ANKRD54, Ankyrin repeat domain-containing protein 54 in Homo sapiens [Q6NXT1]

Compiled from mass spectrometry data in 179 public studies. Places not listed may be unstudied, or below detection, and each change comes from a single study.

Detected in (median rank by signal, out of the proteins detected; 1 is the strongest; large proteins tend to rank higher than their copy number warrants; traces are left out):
K029A cells  rank 1500 of 6600 (1 study)
blood  rank 1600 of 3400 (1 study)
AC16 cells (Homo sapiens with Severe acute respiratory syndrome coronavirus 2)  rank 2000 of 4400 (1 study)
OV81.2 cells  rank 2700 of 7200 (1 study)
HT-1080 cells  rank 3300 of 8900 (1 study)
SW620 cells  rank 3100 of 7900 (1 study)
SK-MEL-28 cells  rank 3800 of 11000 (1 study)
SNU-C5 cells (Homo sapiens with Escherichia coli)  rank 3500 of 9100 (1 study)
SNU-C5 cells  rank 3400 of 8000 (1 study)
SEM cells  rank 3500 of 8100 (1 study)
SCaBER cells  rank 2900 of 5400 (1 study)
RKO cells  rank 3300 of 6600 (2 studies, 2700 to 3800)
PSN1 cells  rank 3800 of 8900 (1 study)
fibroblasts (Homo sapiens with Human betaherpesvirus 5)  rank 3400 of 6900 (1 study)
cancer cell lines  rank 3300 of 6600 (1 study)
SW480 cells  rank 3700 of 8200 (2 studies, 3300 to 4200)
OV231 cells  rank 3500 of 7200 (1 study)
COR-L24 cells  rank 3900 of 8500 (1 study)
U2OS cells  rank 3700 of 7400 (5 studies, 1900 to 5400)
LX-2 cells  rank 3700 of 7300 (2 studies, 3500 to 3900)
lymphoma cell lines  rank 4200 of 9100 (1 study)
HFFF-TERT fibroblasts (Homo sapiens with Human betaherpesvirus 5)  rank 3900 of 7800 (1 study)
MelJuSo cells  rank 3700 of 6700 (1 study)
jejunal enteroids  rank 3700 of 6700 (1 study)
Merkel cell carcinoma xenograft tumor (Homo sapiens with Mus musculus)  rank 4700 of 11000 (1 study)
fibroblasts  rank 3800 of 7000 (2 studies, 3500 to 4200)
U1 cells (Homo sapiens with Human immunodeficiency virus 1)  rank 3700 of 6400 (1 study)
MDA-MB-231 cells  rank 4500 of 9500 (2 studies, 3800 to 5100)
OCI-AML3 cells  rank 3000 of 4300 (1 study)
melanoma cells  rank 4000 of 7400 (1 study)
SNU-423 cells  rank 3800 of 6600 (1 study)
K562 cells  rank 4100 of 7700 (8 studies, middle half 3400 to 4700)
RC-K8 cells  rank 4200 of 7800 (1 study)
U937 cells  rank 3900 of 6800 (2 studies, 3300 to 4500)
GSC456 glioblastoma stem cells  rank 4000 of 7000 (1 study)
SK-N-BE(2)-C cells  rank 3300 of 4700 (1 study)
SUM159PT cells  rank 3800 of 6400 (1 study)
Caco-2 cells (Homo sapiens with Severe acute respiratory syndrome coronavirus 2)  rank 4100 of 7400 (1 study)
HFFF2 cells (Homo sapiens with Human betaherpesvirus 5)  rank 4000 of 6800 (1 study)
Caco-2 cells  rank 4200 of 7400 (1 study)
Jurkat cells  rank 4200 of 7500 (7 studies, 2900 to 5500)
fibroblasts (Homo sapiens with Murine respirovirus)  rank 4200 of 7300 (1 study)
HEK293T cells  rank 4100 of 7000 (11 studies, middle half 3100 to 4400)
MD55A3 cells  rank 4300 of 7700 (1 study)
A549-ACE2 cells (Homo sapiens with Severe acute respiratory syndrome-related coronavirus)  rank 3700 of 5700 (1 study)
DLD-1 cells  rank 4800 of 9300 (2 studies, 3100 to 6400)
lung  rank 4900 of 9800 (2 studies, 3900 to 5900)
SH-SY5Y cells  rank 4700 of 8900 (6 studies, 1800 to 6600)
WM239A cells  rank 4200 of 7200 (1 study)
HepG2 cells  rank 4500 of 8000 (8 studies, middle half 3800 to 4900)
T-ALL cells  rank 4300 of 7500 (1 study)
HAP1 cells  rank 4500 of 8300 (2 studies, 4200 to 4900)
OCI-Ly1 cells  rank 4400 of 7900 (1 study)
Calu-3 cells (Homo sapiens with Severe acute respiratory syndrome coronavirus 2)  rank 4300 of 7500 (2 studies, 4100 to 4600)
1BR3-hTERT cells  rank 4300 of 7400 (1 study)
cancer-associated fibroblasts  rank 4000 of 6400 (1 study)
cultured breast cell line  rank 4200 of 6900 (1 study)
HFFF-TERT fibroblasts (Homo sapiens with human cytomegalovirus)  rank 3800 of 5800 (1 study)
AMO-1 cells  rank 3700 of 5300 (1 study)
NCI-H1975 cells  rank 4500 of 7900 (1 study)
fibroblasts (Homo sapiens with human cytomegalovirus)  rank 4100 of 6600 (1 study)
A549-ACE2 cells (Homo sapiens with Severe acute respiratory syndrome coronavirus 2)  rank 3800 of 5700 (1 study)
EBC-1 cells  rank 4300 of 7100 (1 study)
BLM cells  rank 4500 of 7700 (1 study)
cervical squamous cell carcinoma cells  rank 4100 of 6300 (1 study)
HEK293 Flp-In cells  rank 4700 of 8400 (1 study)
tumor  rank 4100 of 6200 (1 study)
A549-ACE2 cells  rank 3900 of 5700 (1 study)
KBM-7 cells  rank 4500 of 7500 (1 study)
A549 cells (Homo sapiens with Influenza A virus)  rank 3900 of 5600 (1 study)
A-498 cells  rank 4500 of 7400 (1 study)
Hep3B2.1-7 cells  rank 4200 of 6600 (1 study)
HMy2.C1R cells  rank 4600 of 7700 (1 study)
NCI-H2030 cells  rank 4600 of 7900 (1 study)
MRC-5 cells (Homo sapiens with Simian adenovirus Y25 with Severe acute respiratory syndrome coronavirus 2)  rank 4000 of 5900 (1 study)
neurons  rank 4000 of 5800 (1 study)
neural progenitor cells  rank 4000 of 5700 (1 study)
AML cells  rank 4300 of 6600 (1 study)
HCT116 cells  rank 4600 of 7600 (8 studies, middle half 4000 to 5400)
Ewing sarcoma cells  rank 4500 of 7300 (1 study)
double-positive cells  rank 4000 of 5800 (1 study)
MRC-5 cells  rank 4100 of 5900 (1 study)
1321N1 cells  rank 5600 of 11000 (1 study)
Calu-3 cells  rank 4600 of 7400 (2 studies, 4000 to 5200)
MDA-MB-468 cells  rank 5600 of 11000 (1 study)
mobilized peripheral blood CD34+ cells  rank 5000 of 8300 (1 study)
THP-1 cells  rank 4400 of 6600 (2 studies, 4400 to 4500)
OVCAR-8 cells  rank 4500 of 6600 (1 study)
mesenchymal stem cells  rank 4700 of 7500 (1 study)
leukemic stem/progenitor cells  rank 4900 of 7800 (1 study)
colon organoids  rank 4800 of 7500 (1 study)
HUVEC  rank 4500 of 6500 (1 study)
A375 cells  rank 5000 of 8100 (3 studies, 4700 to 5500)
Ramos cells  rank 4600 of 6800 (1 study)
HFFF2 cells  rank 4700 of 6700 (1 study)
MM.1S cells  rank 4800 of 7000 (3 studies, 4700 to 5600)
SK-MEL-2 cells  rank 5100 of 8000 (1 study)
293T cells  rank 5000 of 7600 (1 study)
PANC-1 cells  rank 5300 of 8500 (2 studies, 5200 to 5400)
HEK293 cells  rank 5200 of 8100 (9 studies, middle half 4600 to 5300)
NALM-6 cells  rank 5200 of 8100 (1 study)
SK-MEL-147 cells  rank 5100 of 8000 (1 study)
MCF7 cells  rank 5200 of 8100 (4 studies, 4200 to 5700)
iPSC-derived neuronal cells  rank 5000 of 7600 (1 study)
THP-1 macrophages  rank 4900 of 7100 (1 study)
293T cells (Homo sapiens with Severe acute respiratory syndrome coronavirus 2)  rank 5000 of 7600 (1 study)
A549 cells  rank 5000 of 7400 (3 studies, 4400 to 5100)
THP-1 macrophages (Homo sapiens with Vaccinia virus)  rank 5000 of 7200 (1 study)
LM2 cells  rank 4900 of 7100 (1 study)
lentoid bodies  rank 5500 of 8700 (1 study)
22Rv1 cells  rank 5100 of 7300 (1 study)
LS180 cells  rank 6200 of 11000 (1 study)
cerebral organoids  rank 5300 of 7800 (1 study)
BT-549 cells  rank 5200 of 7500 (1 study)
NCI-H929 cells  rank 5600 of 8500 (1 study)
JJN-3 cells  rank 5600 of 8400 (1 study)
HaCaT cells  rank 5800 of 9000 (2 studies, 5400 to 6300)
OPM-2 cells  rank 5600 of 8100 (1 study)
LPS141 cells  rank 5700 of 8200 (1 study)
Huh7 cells  rank 6300 of 9800 (3 studies, 5000 to 6600)
lung endothelial cells  rank 5900 of 8500 (1 study)
Mast97 cells  rank 6000 of 8700 (1 study)
trophectoderm-like cells  rank 6000 of 8600 (1 study)
aortic endothelial cells  rank 6000 of 8600 (1 study)
kidney endothelial cells  rank 5900 of 8500 (1 study)
prostate cancer cells  rank 6400 of 9600 (1 study)
MAST109 cells  rank 6100 of 8700 (1 study)
PC-3 cells  rank 6200 of 9000 (1 study)

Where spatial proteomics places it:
cytosol  U2OS cells, Flp-In 293 cells, HEK293 cells, SGBS preadipocytes
cytosol, including cytoskeleton  HCC827 cells

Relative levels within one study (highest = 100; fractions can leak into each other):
haematopoietic and lymphoid cancer cell lines 100, skin cancer cell lines 83, soft tissue cancer cell lines 72, breast cancer cell lines 67, down to autonomic ganglia cancer cell lines 37
COR-L24 cells 100, KYSE-270 cells 19, TT cells 12, SU.86.86 cells 8
CAL-33 cells 100, Jurkat cells 74, HEK293T cells 73, SK-N-AS cells 23

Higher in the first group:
embryoid bodies vs iPSCs — embryoid bodies differentiated from human hi12 iPSCs vs human hi12 induced pluripotent stem cells — 1.6× (n=3)
HSV-1 infection 36 h vs 0 h — human gingival fibroblasts cultured in vitro — 1.7× (n=3)
day 1 vs day 0 of neuronal differentiation — H9 human embryonic stem cells differentiating into induced neurons by NGN2 induction — 1.9× (n=2)
day 2 vs day 0 of neuronal differentiation — H9 human embryonic stem cells differentiating into induced neurons by NGN2 induction — 3.4× (n=2)
day 4 vs day 0 of neuronal differentiation — H9 human embryonic stem cells differentiating into induced neurons by NGN2 induction — 4.1× (n=2)
day 6 vs day 0 of neuronal differentiation — H9 human embryonic stem cells differentiating into induced neurons by NGN2 induction — 2.8× (n=2); this study has 3 more such comparisons
day 7 of neuronal induction vs undifferentiated iPSCs — human iPSC-derived cells carrying doxycycline-inducible NGN2, cultured feeder-free — 2.7× (n=3)
day 14 of neuronal induction vs undifferentiated iPSCs — human iPSC-derived cells carrying doxycycline-inducible NGN2, cultured feeder-free — 2.5× (n=3)
day 60 vs day 5 of maturation, cTnC D65A mutant — human iPSC-derived cardiomyocytes — quantified only in D65A day 60 flat (n=3)
day 17 of differentiation vs day 0 — human induced pluripotent stem cells differentiated into keratinocytes in culture — 2.4× (n=5)

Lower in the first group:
riboflavin-deficient vs 1 µM riboflavin medium, 144 h — human A375 melanoma cells — 1.6× (n=5)
osteogenic induction for 14 days vs growth medium (day 0), mock control cells — human ASC/TERT1 adipose-derived mesenchymal stem cells carrying an empty vector — 3× (n=3)
5 µM FRB44 vs untreated — patient-derived GNS166 glioma stem cells cultured as adherent neural stem cell cultures — 1.8× (n=4)
indisulam (24 h) vs DMSO — human HCT116 cells — 1.6× (n=6)
Torin2 (24 h) vs DMSO — human HMC3 microglial cells — 1.9× (n=3)
iPSC 201B7 vs parental dermal fibroblasts — human induced pluripotent stem cells 201B7 vs human dermal fibroblasts HDF1388 in culture — 1.7× (n=3)
day 15 of differentiation vs day 0, wild type — human LUHMES cells differentiated towards neurons in culture — 4.1× (n=3)
E14 (1 µM, 18 h) vs DMSO — human MM.1S multiple myeloma cells — 1.6× (n=4)
PRLX-93936 (500 nM, 10 h) vs DMSO — human PANC-1 pancreatic cancer cells — 1.5× (n=3)
10 µM TBBPA vs DMSO (8 days) — in vitro differentiated human SGBS adipocytes — 1.9× (n=4)
10 µM TCBPA vs DMSO (8 days) — in vitro differentiated human SGBS adipocytes — 1.8× (n=4)
MPP8 knockout vs non-targeting control — human SK-N-BE2 neuroblastoma cells expressing Cas9 — quantified only in NTC control (n=3)

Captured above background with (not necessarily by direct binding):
C-terminally tagged UBASH3B pull-down vs GFP control pull-down — Strep-HA-tag pull-downs from doxycycline-induced human HEK293 Flp-In T-REx cells — 20× (n=3)
N-terminally tagged UBASH3B pull-down vs GFP control pull-down — Strep-HA-tag pull-downs from doxycycline-induced human HEK293 Flp-In T-REx cells — 8.2× (n=3)
StcE E447D pull-down vs unenriched lysate — StcE E447D mucin pull-downs from human K562 leukemia cell lysate vs human K562 leukemia cell lysate — 9× (n=3)
HA-FLAG-CCNF pull-down vs HA-FLAG-TBC1D7 pull-down — anti-HA pull-downs from human SH-SY5Y cells stably expressing HA-FLAG-tagged proteins — quantified only in CCNF bait (n=3)

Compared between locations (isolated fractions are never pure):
nucleus vs cytosol, resting cells — Homo sapiens CD4+ T cells — 4.7× lower (n=3)
membrane/organelle fraction vs cytosol, resting cells — Homo sapiens CD4+ T cells — 2.3× lower (n=3)

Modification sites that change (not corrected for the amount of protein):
K217 acetylation (Q6NXT1): KANSL2 knockout vs wild type — human JJN3 multiple myeloma cells — 1.4× higher (n=4)
S58 phosphorylation (Q6NXT1): okadaic acid vs untreated — human retinal pigment epithelial cells — 1.6× higher (n=3)
S58 and/or S63 phosphorylation (Q6NXT1): 30 min anti-IgM stimulation vs unstimulated, both with DMSO solvent — human BL-2 Burkitt lymphoma cells — 2.1× lower (n=2)
S63 phosphorylation (Q6NXT1): carboplatin vs untreated, control siRNA — human 59M ovarian cancer cells — 8.9× lower (n=4)
S63 phosphorylation (Q6NXT1): CT45 siRNA vs control siRNA, carboplatin — human 59M ovarian cancer cells — 3.4× higher (n=4)
S63 phosphorylation (Q6NXT1): DYRK1B-SFB overexpression (doxycycline, 36 h) vs DYRK1B control line — human RPE1 epithelial cells — 1.5× higher (n=2)
S63 phosphorylation (Q6NXT1): 8 days vs 0 min of differentiation — human pluripotent stem cells differentiating into cerebral organoids — 1.5× higher (n=4)
Y67 phosphotyrosine (Q6NXT1): pirtobrutinib vs DMSO in wild-type BTK cells — human TMD8 lymphoma cells expressing BTK — 1.9× lower (n=2)
Y67 phosphotyrosine (Q6NXT1): pirtobrutinib vs DMSO in BTK L528W cells — human TMD8 lymphoma cells expressing BTK — 3.9× lower (n=3)